# Slc8a1 – Sodium/calcium exchanger 1, Rattus norvegicus [Q01728]

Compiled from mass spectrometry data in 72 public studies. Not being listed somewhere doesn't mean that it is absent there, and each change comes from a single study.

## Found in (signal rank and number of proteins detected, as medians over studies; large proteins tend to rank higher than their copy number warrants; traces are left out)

* lateral septum | #260 of 3800 (1 study)
* primitive heart tube | #380 of 7100 (1 study)
* atrial cardiomyocytes | #440 of 4400 (1 study)
* left ventricle | #550 of 5400 (1 study)
* right atrium | #620 of 5700 (1 study)
* left atrium | #610 of 5600 (1 study)
* medial amygdala | #670 of 4500 (1 study)
* hippocampus | #660 of 4200 (10 studies, middle half 590 to 680)
* right ventricle | #740 of 5300 (1 study)
* neocortex | #640 of 3300 (1 study)
* medial prefrontal cortex | #770 of 4500 (1 study)
* cardiomyocytes | #680 of 3500 (4 studies, 400 to 750)
* cerebral cortex | #790 of 3900 (1 study)
* nucleus accumbens | #1000 of 5900 (2 studies, 680 to 1400)
* heart ventricle | #640 of 2100 (1 study)
* heart left ventricle | #950 of 3300 (3 studies, 670 to 1100)
* cardiomyocyte-neuron co-culture | #840 of 2500 (1 study)
* heart | #830 of 2100 (12 studies, middle half 630 to 1000)
* frontal cortex | #1400 of 5800 (2 studies, 1300 to 1500)
* cortical neurons | #1100 of 3300 (2 studies, 760 to 1400)
* spinal cord | #1400 of 5500 (4 studies, 270 to 2200)
* brain | #1100 of 3300 (8 studies, middle half 800 to 1300)
* cerebellum molecular layer | #1500 of 5100 (1 study)
* neurointermediate lobe of pituitary | #1900 of 7400 (2 studies, 1700 to 2100)
* cerebellar white matter | #1800 of 4900 (1 study)
* kidney | #1800 of 5100 (5 studies, 1400 to 2900)
* INS-1 832/13 cells | #1500 of 3200 (1 study)
* INS-1E cells | #3100 of 10000 (1 study)
* glomerulus | #2700 of 6200 (1 study)
* kidney tubules | #2800 of 5900 (1 study)
* INS-1 cells | #2800 of 4600 (1 study)
* NR8383 cells | #4000 of 6000 (1 study)

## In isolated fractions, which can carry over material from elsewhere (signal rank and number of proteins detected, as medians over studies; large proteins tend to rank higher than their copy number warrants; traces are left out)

* hippocampus, synaptoneurosomes | #310 of 3800 (1 study)
* cultured neurons, membranes | #270 of 2300 (1 study)
* cortical neurons, cell surface | #180 of 830 (1 study)
* frontal cortex, synaptosomes | #790 of 6700 (1 study)
* L6 myoblasts, membranes | #1400 of 6200 (1 study)
* INS-1E cells, membranes | #1900 of 9300 (1 study)
* INS-1E cells, nucleus | #2200 of 9300 (1 study)

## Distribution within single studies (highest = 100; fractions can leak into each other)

* heart 100, brain 99, kidney 20, spleen 14
* fractions of INS-1E cells: membranes 100, nucleus 81, whole 53, cytoplasm 4

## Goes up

* 1 day of differentiation vs undifferentiated myoblasts [membrane-enriched fraction of rat L6 myoblast cell line differentiated into myotubes]: 1.3× (n=3)
* 3 days of differentiation vs undifferentiated myoblasts [membrane-enriched fraction of rat L6 myoblast cell line differentiated into myotubes]: 1.6× (n=3)
* 7-day myotubes vs undifferentiated myoblasts [membrane-enriched fraction of rat L6 myoblast cell line differentiated into myotubes]: 1.4× (n=3)

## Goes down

* iE-DAP (24 h) vs untreated [rat alveolar macrophage NR8383 cells]: 1.7× (n=4)
* 3D spheroid culture vs 2D monolayer culture [primary cells from DMBA-induced mammary tumours of female Wistar rats, expanded in culture]: 1.9× (n=5)

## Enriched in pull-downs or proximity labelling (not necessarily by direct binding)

* UV crosslinking vs no UV, after pacSph labelling [streptavidin pull-downs of pacSph-labelled sphingolipid-protein complexes from Sgpl1-knockout rat Ins1E cells]: 3.6× (n=4, technical repeats)
* PDE3A1-mCherry pull-down vs mCherry alone [RFP-Trap pull-downs from neonatal rat ventricular myocytes]: quantified only in PDE3A1 bait (n=3)

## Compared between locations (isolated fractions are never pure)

* synaptic vesicle fraction vs synaptosome fraction [Rattus norvegicus brain]: 1.9× higher (n=3)
* brain vs liver [Rattus norvegicus]: quantified only in brain (n=3)
* cardiac fibroblasts vs cardiomyocytes [Rattus norvegicus]: 11× lower (n=3)
* cytoplasm vs total lysate [Rattus norvegicus INS-1E cells]: 14× lower (n=3)
* membrane fraction vs total lysate [Rattus norvegicus INS-1E cells]: 1.5× higher (n=3)
* liver vs brain [Rattus norvegicus]: quantified only in brain (n=8, technical repeats)
* skeletal muscle vs heart [Rattus norvegicus]: quantified only in heart (n=8, technical repeats)

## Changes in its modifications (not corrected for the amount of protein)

* S282 phosphorylation (Q01728): myocardial hypertrophy and fibrosis model vs control [rat cardiac cells in an in vitro model of myocardial hypertrophy and fibrosis]: 1.6× higher (n=3)
* S282 phosphorylation (Q01728): cyclosporine A (3 days) vs saline vehicle [kidney of Wistar rats]: 1.5× lower (n=4)
* S282 phosphorylation (Q01728): cyclosporine A (3 weeks) vs saline vehicle [kidney of Wistar rats]: 2.6× lower (n=4)
* S282 phosphorylation (Q01728): tacrolimus vs DMSO/PEG vehicle [kidney of Wistar rats]: 3.2× lower (n=5)
* S389 phosphorylation (Q01728): cyclosporine A (3 weeks) vs saline vehicle [kidney of Wistar rats]: 1.4× lower (n=4)
* S389 phosphorylation (Q01728): tacrolimus vs DMSO/PEG vehicle [kidney of Wistar rats]: 1.7× lower (n=5)